Arabidopsis thaliana CFM3A – CRM-domain containing factor CFM3A, chloroplastic/mitochondrial

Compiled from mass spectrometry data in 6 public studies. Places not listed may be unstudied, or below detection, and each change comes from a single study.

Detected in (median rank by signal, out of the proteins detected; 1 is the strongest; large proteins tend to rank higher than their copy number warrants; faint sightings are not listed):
- seedling | no. 2100 of 6100 (3 studies, 2000 to 3300)
- whole plant | no. 3900 of 8500 (2 studies, 3300 to 4400)

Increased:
- gun1-101 clpc1 double mutant (20 days) vs wild type (11 days) [seedlings of Arabidopsis thaliana Col-0]: quantified only in gun1 clpc1 double (n=3)

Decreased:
- carbon starvation vs control with carbon [Arabidopsis thaliana Col-0 plants]: 2.4x (n=4)
- nitrogen starvation vs control with nitrogen [Arabidopsis thaliana Col-0 plants]: 5.9x (n=4)
- nitrogen starvation vs control with nitrogen, in atg8 nine-gene mutant [Arabidopsis thaliana plants]: 4.5x (n=4)